== Gallus gallus SNRNP40, Small nuclear ribonucleoprotein U5 subunit 40 [A0A8V0YPF8] ==

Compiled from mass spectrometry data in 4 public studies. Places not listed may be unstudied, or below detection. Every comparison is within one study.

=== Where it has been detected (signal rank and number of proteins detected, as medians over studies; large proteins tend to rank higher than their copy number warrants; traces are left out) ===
* DT40 cells	rank 980 of 5100 (2 studies, 800 to 1200)
* liver	rank 1900 of 5300 (1 study)
* brain	rank 2100 of 6300 (1 study)

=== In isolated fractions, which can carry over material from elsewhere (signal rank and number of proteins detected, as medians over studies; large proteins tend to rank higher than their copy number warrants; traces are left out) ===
* DT40 cells, chromatin	rank 470 of 4200 (1 study)